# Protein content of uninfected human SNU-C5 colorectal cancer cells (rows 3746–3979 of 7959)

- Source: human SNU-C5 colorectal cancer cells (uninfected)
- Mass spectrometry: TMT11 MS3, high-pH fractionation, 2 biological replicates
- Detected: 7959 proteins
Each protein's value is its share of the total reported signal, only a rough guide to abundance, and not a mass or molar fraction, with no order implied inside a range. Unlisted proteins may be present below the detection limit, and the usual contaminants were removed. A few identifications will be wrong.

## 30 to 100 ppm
{"gene_name": "AARSD1", "protein": "Alanyl-tRNA editing protein Aarsd1"}
{"gene_name": "ACSF3", "protein": "Malonate--CoA ligase ACSF3, mitochondrial"}
{"gene_name": "ADO", "protein": "2-aminoethanethiol dioxygenase"}
{"gene_name": "AIRIM", "protein": "AFG2-interacting ribosome maturation factor"}
{"gene_name": "ANGEL2", "protein": "Protein angel homolog 2"}
{"gene_name": "ANXA8", "protein": "Annexin A8"}
{"gene_name": "AP2S1", "protein": "AP-2 complex subunit sigma"}
{"gene_name": "ARHGAP21", "protein": "Rho GTPase-activating protein 21"}
{"gene_name": "ARHGAP29", "protein": "Rho GTPase-activating protein 29"}
{"gene_name": "ARHGEF10", "protein": "Rho guanine nucleotide exchange factor 10"}
{"gene_name": "ARL6IP1", "protein": "ADP-ribosylation factor-like protein 6-interacting protein 1"}
{"gene_name": "ATG4B", "protein": "Cysteine protease ATG4B"}
{"gene_name": "ATP6V1D", "protein": "V-type proton ATPase subunit D"}
{"gene_name": "BACC1", "protein": "BPTF-associated chromatin complex component 1"}
{"gene_name": "BCKDHA", "protein": "2-oxoisovalerate dehydrogenase subunit alpha, mitochondrial"}
{"gene_name": "BCKDHB", "protein": "2-oxoisovalerate dehydrogenase subunit beta, mitochondrial"}
{"gene_name": "BEND3", "protein": "BEN domain-containing protein 3"}
{"gene_name": "BICD2", "protein": "Protein bicaudal D homolog 2"}
{"gene_name": "BRAP", "protein": "BRCA1-associated protein"}
{"gene_name": "BRD8", "protein": "Bromodomain-containing protein 8"}
{"gene_name": "C1orf198", "protein": "Uncharacterized protein C1orf198"}
{"gene_name": "C8orf33", "protein": "UPF0488 protein C8orf33"}
{"gene_name": "CACUL1", "protein": "CDK2-associated and cullin domain-containing protein 1"}
{"gene_name": "CCDC43", "protein": "Coiled-coil domain-containing protein 43"}
{"gene_name": "CCDC88C", "protein": "Protein Daple"}
{"gene_name": "CCDC90B", "protein": "Coiled-coil domain-containing protein 90B, mitochondrial"}
{"gene_name": "CCDC9B", "protein": "Coiled-coil domain-containing protein 9B"}
{"gene_name": "CCS", "protein": "Copper chaperone for superoxide dismutase"}
{"gene_name": "CDS2", "protein": "Phosphatidate cytidylyltransferase 2"}
{"gene_name": "CENPE", "protein": "Centromere-associated protein E"}
{"gene_name": "CEP55", "protein": "Centrosomal protein of 55 kDa"}
{"gene_name": "CEP85", "protein": "Centrosomal protein of 85 kDa"}
{"gene_name": "CGAS", "protein": "Cyclic GMP-AMP synthase"}
{"gene_name": "CHCHD5", "protein": "Coiled-coil-helix-coiled-coil-helix domain-containing protein 5"}
{"gene_name": "CHMP4A", "protein": "Charged multivesicular body protein 4a"}
{"gene_name": "CHMP4C", "protein": "Charged multivesicular body protein 4c"}
{"gene_name": "COA6", "protein": "Cytochrome c oxidase assembly factor 6 homolog"}
{"gene_name": "COIL", "protein": "Coilin"}
{"gene_name": "COMMD4", "protein": "COMM domain-containing protein 4"}
{"gene_name": "CWC27", "protein": "Spliceosome-associated protein CWC27 homolog"}
{"gene_name": "CXorf38", "protein": "Uncharacterized protein CXorf38"}
{"gene_name": "DGCR8", "protein": "Microprocessor complex subunit DGCR8"}
{"gene_name": "DNASE2", "protein": "Deoxyribonuclease-2-alpha"}
{"gene_name": "DPY19L1", "protein": "Protein C-mannosyl-transferase DPY19L1"}
{"gene_name": "DSN1", "protein": "Kinetochore-associated protein DSN1 homolog"}
{"gene_name": "DUS1L", "protein": "tRNA-dihydrouridine(16/17) synthase [NAD(P)(+)]-like"}
{"gene_name": "DVL2", "protein": "Segment polarity protein dishevelled homolog DVL-2"}
{"gene_name": "ECD", "protein": "Protein ecdysoneless homolog"}
{"gene_name": "EEF2K", "protein": "Eukaryotic elongation factor 2 kinase"}
{"gene_name": "EHF", "protein": "ETS homologous factor"}
{"gene_name": "EIF1AD", "protein": "Probable RNA-binding protein EIF1AD"}
{"gene_name": "EIF2B2", "protein": "Translation initiation factor eIF2B subunit beta"}
{"gene_name": "EIPR1", "protein": "EARP and GARP complex-interacting protein 1"}
{"gene_name": "ELL", "protein": "RNA polymerase II elongation factor ELL"}
{"gene_name": "ESRP2", "protein": "Epithelial splicing regulatory protein 2"}
{"gene_name": "FADD", "protein": "FAS-associated death domain protein"}
{"gene_name": "FANCD2", "protein": "Fanconi anemia group D2 protein"}
{"gene_name": "FHL3", "protein": "Four and a half LIM domains protein 3"}
{"gene_name": "FKBP14", "protein": "Peptidyl-prolyl cis-trans isomerase FKBP14"}
{"gene_name": "FMNL2", "protein": "Formin-like protein 2"}
{"gene_name": "FN3KRP", "protein": "Ketosamine-3-kinase"}
{"gene_name": "FOXRED1", "protein": "FAD-dependent oxidoreductase domain-containing protein 1"}
{"gene_name": "FUT8", "protein": "Alpha-(1,6)-fucosyltransferase"}
{"gene_name": "FYCO1", "protein": "FYVE and coiled-coil domain-containing protein 1"}
{"gene_name": "GABARAP", "protein": "Gamma-aminobutyric acid receptor-associated protein"}
{"gene_name": "GCSH", "protein": "Glycine cleavage system H protein, mitochondrial"}
{"gene_name": "GGPS1", "protein": "Geranylgeranyl pyrophosphate synthase"}
{"gene_name": "GLUL", "protein": "Glutamine synthetase"}
{"gene_name": "GNB1L", "protein": "Guanine nucleotide-binding protein subunit beta-like protein 1"}
{"gene_name": "GNE", "protein": "Bifunctional UDP-N-acetylglucosamine 2-epimerase/N-acetylmannosamine kinase"}
{"gene_name": "GPAT4", "protein": "Glycerol-3-phosphate acyltransferase 4"}
{"gene_name": "GPX8", "protein": "Probable glutathione peroxidase 8"}
{"gene_name": "GRHL2", "protein": "Grainyhead-like protein 2 homolog"}
{"gene_name": "GTF2H2", "protein": "General transcription factor IIH subunit 2"}
{"gene_name": "H2BC26", "protein": "Histone H2B type 3-B"}
{"gene_name": "HAGH", "protein": "Hydroxyacylglutathione hydrolase, mitochondrial"}
{"gene_name": "HAUS3", "protein": "HAUS augmin-like complex subunit 3"}
{"gene_name": "HDHD3", "protein": "Haloacid dehalogenase-like hydrolase domain-containing protein 3"}
{"gene_name": "HECTD3", "protein": "E3 ubiquitin-protein ligase HECTD3"}
{"gene_name": "IBA57", "protein": "Iron-sulfur cluster assembly factor IBA57, mitochondrial"}
{"gene_name": "INTS7", "protein": "Integrator complex subunit 7"}
{"gene_name": "INTS9", "protein": "Integrator complex subunit 9"}
{"gene_name": "IRAK1", "protein": "Interleukin-1 receptor-associated kinase 1"}
{"gene_name": "ITGB5", "protein": "Integrin beta-5"}
{"gene_name": "ITPR2", "protein": "Inositol 1,4,5-trisphosphate-gated calcium channel ITPR2"}
{"gene_name": "JUNB", "protein": "Transcription factor JunB"}
{"gene_name": "KAT2A", "protein": "Histone acetyltransferase KAT2A"}
{"gene_name": "KIF13B", "protein": "Kinesin-like protein KIF13B"}
{"gene_name": "KIF18B", "protein": "Kinesin-like protein KIF18B"}
{"gene_name": "KNOP1", "protein": "Lysine-rich nucleolar protein 1"}
{"gene_name": "KNSTRN", "protein": "Small kinetochore-associated protein"}
{"gene_name": "KTI12", "protein": "Protein KTI12 homolog"}
{"gene_name": "L1RE1", "protein": "LINE-1 retrotransposable element ORF1 protein"}
{"gene_name": "LGALS8", "protein": "Galectin-8"}
{"gene_name": "LIAT1", "protein": "Protein LIAT1"}
{"gene_name": "LMBRD2", "protein": "G-protein coupled receptor-associated protein LMBRD2"}
{"gene_name": "LSM7", "protein": "U6 snRNA-associated Sm-like protein LSm7"}
{"gene_name": "MACROH2A2", "protein": "Core histone macro-H2A.2"}
{"gene_name": "MAN1B1", "protein": "Endoplasmic reticulum mannosyl-oligosaccharide 1,2-alpha-mannosidase"}
{"gene_name": "MAP3K20", "protein": "Mitogen-activated protein kinase kinase kinase 20"}
{"gene_name": "MAP3K4", "protein": "Mitogen-activated protein kinase kinase kinase 4"}
{"gene_name": "MAPK9", "protein": "Mitogen-activated protein kinase 9"}
{"gene_name": "MARCHF5", "protein": "E3 ubiquitin-protein ligase MARCHF5"}
{"gene_name": "MARK2", "protein": "Serine/threonine-protein kinase MARK2"}
{"gene_name": "MED27", "protein": "Mediator of RNA polymerase II transcription subunit 27"}
{"gene_name": "MELK", "protein": "Maternal embryonic leucine zipper kinase"}
{"gene_name": "METTL14", "protein": "N(6)-adenosine-methyltransferase non-catalytic subunit METTL14"}
{"gene_name": "MFN1", "protein": "Mitofusin-1"}
{"gene_name": "MGAT1", "protein": "Alpha-1,3-mannosyl-glycoprotein 2-beta-N-acetylglucosaminyltransferase"}
{"gene_name": "MGST3", "protein": "Glutathione S-transferase 3, mitochondrial"}
{"gene_name": "MICALL2", "protein": "MICAL-like protein 2"}
{"gene_name": "MIS12", "protein": "Protein MIS12 homolog"}
{"gene_name": "MKRN2", "protein": "E3 ubiquitin-protein ligase makorin-2"}
{"gene_name": "MPHOSPH8", "protein": "M-phase phosphoprotein 8"}
{"gene_name": "MPI", "protein": "Mannose-6-phosphate isomerase"}
{"gene_name": "MPST", "protein": "3-mercaptopyruvate sulfurtransferase"}
{"gene_name": "MRGBP", "protein": "MRG/MORF4L-binding protein"}
{"gene_name": "MRPL28", "protein": "Large ribosomal subunit protein bL28m"}
{"gene_name": "MRPL32", "protein": "Large ribosomal subunit protein bL32m"}
{"gene_name": "MRPL33", "protein": "Large ribosomal subunit protein bL33m"}
{"gene_name": "MRPL41", "protein": "Large ribosomal subunit protein mL41"}
{"gene_name": "MRPS10", "protein": "Small ribosomal subunit protein uS10m"}
{"gene_name": "MRPS18B", "protein": "Small ribosomal subunit protein mS40"}
{"gene_name": "MTM1", "protein": "Myotubularin"}
{"gene_name": "MTRR", "protein": "Methionine synthase reductase"}
{"gene_name": "MTX3", "protein": "Metaxin-3"}
{"gene_name": "MVD", "protein": "Diphosphomevalonate decarboxylase"}
{"gene_name": "MYL6B", "protein": "Myosin light chain 6B"}
{"gene_name": "MYO5A", "protein": "Unconventional myosin-Va"}
{"gene_name": "N4BP1", "protein": "NEDD4-binding protein 1"}
{"gene_name": "NCBP2", "protein": "Nuclear cap-binding protein subunit 2"}
{"gene_name": "NDRG2", "protein": "Protein NDRG2"}
{"gene_name": "NDUFB4", "protein": "NADH dehydrogenase [ubiquinone] 1 beta subcomplex subunit 4"}
{"gene_name": "NFATC2IP", "protein": "NFATC2-interacting protein"}
{"gene_name": "NFYC", "protein": "Nuclear transcription factor Y subunit gamma"}
{"gene_name": "NHSL3", "protein": "NHS-like protein 3"}
{"gene_name": "NIPSNAP3A", "protein": "Protein NipSnap homolog 3A"}
{"gene_name": "NSMCE1", "protein": "Non-structural maintenance of chromosomes element 1 homolog"}
{"gene_name": "NUBP2", "protein": "Cytosolic Fe-S cluster assembly factor NUBP2"}
{"gene_name": "NUDT19", "protein": "Acyl-coenzyme A diphosphatase NUDT19"}
{"gene_name": "NVL", "protein": "Nuclear valosin-containing protein-like"}
{"gene_name": "OBI1", "protein": "ORC ubiquitin ligase 1"}
{"gene_name": "OSBPL10", "protein": "Oxysterol-binding protein-related protein 10"}
{"gene_name": "OVCA2", "protein": "Esterase OVCA2"}
{"gene_name": "PACSIN3", "protein": "Protein kinase C and casein kinase substrate in neurons protein 3"}
{"gene_name": "PAIP2", "protein": "Polyadenylate-binding protein-interacting protein 2"}
{"gene_name": "PARD3", "protein": "Partitioning defective 3 homolog"}
{"gene_name": "PARP9", "protein": "Protein mono-ADP-ribosyltransferase PARP9"}
{"gene_name": "PDCD2", "protein": "Programmed cell death protein 2"}
{"gene_name": "PDCD2L", "protein": "Programmed cell death protein 2-like"}
{"gene_name": "PDXP", "protein": "Chronophin"}
{"gene_name": "PEX5", "protein": "Peroxisomal targeting signal 1 receptor"}
{"gene_name": "PNKP", "protein": "Bifunctional polynucleotide phosphatase/kinase"}
{"gene_name": "POLR2L", "protein": "DNA-directed RNA polymerases I, II, and III subunit RPABC5"}
{"gene_name": "POMK", "protein": "Protein O-mannose kinase"}
{"gene_name": "PPP2R5A", "protein": "Serine/threonine-protein phosphatase 2A 56 kDa regulatory subunit alpha isoform"}
{"gene_name": "PRCC", "protein": "Proline-rich protein PRCC"}
{"gene_name": "PRKAB1", "protein": "5'-AMP-activated protein kinase subunit beta-1"}
{"gene_name": "PROCR", "protein": "Endothelial protein C receptor"}
{"gene_name": "PRPSAP1", "protein": "Phosphoribosyl pyrophosphate synthase-associated protein 1"}
{"gene_name": "PRSS3P2", "protein": "Putative trypsin-6"}
{"gene_name": "PTBP3", "protein": "Polypyrimidine tract-binding protein 3"}
{"gene_name": "PTK2B", "protein": "Protein-tyrosine kinase 2-beta"}
{"gene_name": "PTK6", "protein": "Protein-tyrosine kinase 6"}
{"gene_name": "PTPN9", "protein": "Tyrosine-protein phosphatase non-receptor type 9"}
{"gene_name": "QTRT2", "protein": "Queuine tRNA-ribosyltransferase accessory subunit 2"}
{"gene_name": "RAB23", "protein": "Ras-related protein Rab-23"}
{"gene_name": "RAC2", "protein": "Ras-related C3 botulinum toxin substrate 2"}
{"gene_name": "RASA3", "protein": "Ras GTPase-activating protein 3"}
{"gene_name": "RBFOX2", "protein": "RNA binding protein fox-1 homolog 2"}
{"gene_name": "RBM6", "protein": "RNA-binding protein 6"}
{"gene_name": "RDH14", "protein": "Retinol dehydrogenase 14"}
{"gene_name": "RIMOC1", "protein": "RAB7A-interacting MON1-CCZ1 complex subunit 1"}
{"gene_name": "RNF220", "protein": "E3 ubiquitin-protein ligase RNF220"}
{"gene_name": "ROR1", "protein": "Inactive tyrosine-protein kinase transmembrane receptor ROR1"}
{"gene_name": "RPAP1", "protein": "RNA polymerase II-associated protein 1"}
{"gene_name": "RPS29", "protein": "Small ribosomal subunit protein uS14"}
{"gene_name": "RPS6KB1", "protein": "Ribosomal protein S6 kinase beta-1"}
{"gene_name": "RSL24D1", "protein": "Probable ribosome biogenesis protein RLP24"}
{"gene_name": "RTN3", "protein": "Reticulon-3"}
{"gene_name": "RTN4IP1", "protein": "NAD(P)H oxidoreductase RTN4IP1, mitochondrial"}
{"gene_name": "RUSF1", "protein": "RUS family member 1"}
{"gene_name": "SAR1A", "protein": "Small COPII coat GTPase SAR1A"}
{"gene_name": "SCAF1", "protein": "Splicing factor, arginine/serine-rich 19"}
{"gene_name": "SKA3", "protein": "Spindle and kinetochore-associated protein 3"}
{"gene_name": "SLC17A5", "protein": "Sialin"}
{"gene_name": "SLC29A1", "protein": "Equilibrative nucleoside transporter 1"}
{"gene_name": "SLC35F2", "protein": "Solute carrier family 35 member F2"}
{"gene_name": "SLC39A7", "protein": "Zinc transporter SLC39A7"}
{"gene_name": "SLC44A2", "protein": "Choline transporter-like protein 2"}
{"gene_name": "SNUPN", "protein": "Snurportin-1"}
{"gene_name": "SP3", "protein": "Transcription factor Sp3"}
{"gene_name": "SPG7", "protein": "Mitochondrial inner membrane m-AAA protease component paraplegin"}
{"gene_name": "SRC", "protein": "Proto-oncogene tyrosine-protein kinase Src"}
{"gene_name": "SRCAP", "protein": "Helicase SRCAP"}
{"gene_name": "STRIP1", "protein": "Striatin-interacting protein 1"}
{"gene_name": "STX3", "protein": "Syntaxin-3"}
{"gene_name": "SUMO2", "protein": "Small ubiquitin-related modifier 2"}
{"gene_name": "SUMO4", "protein": "Small ubiquitin-related modifier 4"}
{"gene_name": "TAF5", "protein": "Transcription initiation factor TFIID subunit 5"}
{"gene_name": "TANK", "protein": "TRAF family member-associated NF-kappa-B activator"}
{"gene_name": "TBC1D8B", "protein": "TBC1 domain family member 8B"}
{"gene_name": "TBCC", "protein": "Tubulin-specific chaperone C"}
{"gene_name": "TDP2", "protein": "Tyrosyl-DNA phosphodiesterase 2"}
{"gene_name": "THOC6", "protein": "THO complex subunit 6"}
{"gene_name": "TMEM106B", "protein": "Transmembrane protein 106B"}
{"gene_name": "TNFRSF10B", "protein": "Tumor necrosis factor receptor superfamily member 10B"}
{"gene_name": "TONSL", "protein": "Tonsoku-like protein"}
{"gene_name": "TOR4A", "protein": "Torsin-4A"}
{"gene_name": "TRA2A", "protein": "Transformer-2 protein homolog alpha"}
{"gene_name": "TRAPPC5", "protein": "Trafficking protein particle complex subunit 5"}
{"gene_name": "TRAPPC6B", "protein": "Trafficking protein particle complex subunit 6B"}
{"gene_name": "TRIM26", "protein": "Tripartite motif-containing protein 26"}
{"gene_name": "TSC2", "protein": "Tuberin"}
{"gene_name": "TST", "protein": "Thiosulfate sulfurtransferase"}
{"gene_name": "TUBB3", "protein": "Tubulin beta-3 chain"}
{"gene_name": "TXNDC9", "protein": "Thioredoxin domain-containing protein 9"}
{"gene_name": "UBA52", "protein": "Ubiquitin-ribosomal protein eL40 fusion protein"}
{"gene_name": "UBR3", "protein": "E3 ubiquitin-protein ligase UBR3"}
{"gene_name": "UGT8", "protein": "2-hydroxyacylsphingosine 1-beta-galactosyltransferase"}
{"gene_name": "UIMC1", "protein": "BRCA1-A complex subunit RAP80"}
{"gene_name": "URI1", "protein": "Unconventional prefoldin RPB5 interactor 1"}
{"gene_name": "VIPAS39", "protein": "Spermatogenesis-defective protein 39 homolog"}
{"gene_name": "VPS26B", "protein": "Vacuolar protein sorting-associated protein 26B"}
{"gene_name": "VPS33B", "protein": "Vacuolar protein sorting-associated protein 33B"}
{"gene_name": "WDR89", "protein": "WD repeat-containing protein 89"}
{"gene_name": "XXYLT1", "protein": "Xyloside xylosyltransferase 1"}
{"gene_name": "YJU2", "protein": "Splicing factor YJU2"}
{"gene_name": "YTHDC1", "protein": "YTH domain-containing protein 1"}
{"gene_name": "ZFP36L1", "protein": "mRNA decay activator protein ZFP36L1"}
{"gene_name": "ZNF451", "protein": "E3 SUMO-protein ligase ZNF451"}
{"gene_name": "ZNF512", "protein": "Zinc finger protein 512"}
{"gene_name": "ZNF609", "protein": "Zinc finger protein 609"}
{"gene_name": "ZNG1B", "protein": "Zinc-regulated GTPase metalloprotein activator 1B"}